## PA14_03163 – Antitoxin SocA-like Panacea domain-containing protein in Pseudomonas aeruginosa

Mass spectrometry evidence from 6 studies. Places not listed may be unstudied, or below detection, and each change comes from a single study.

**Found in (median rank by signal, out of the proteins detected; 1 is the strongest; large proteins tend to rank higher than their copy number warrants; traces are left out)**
* cultured cells: rank 1000 of 2700 (5 studies, 920 to 2400)

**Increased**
* nutrient-replete growth vs 48 h nitrogen starvation [Pseudomonas aeruginosa UCBPP-PA14 cells in MOPS minimal medium]: 1.7-fold (n=4)
* 3 h vs 1 h of growth [Pseudomonas aeruginosa PA14 liquid cultures]: 1.6-fold (n=4)
* 6 h vs 1 h of growth [Pseudomonas aeruginosa PA14 liquid cultures]: 2-fold (n=4)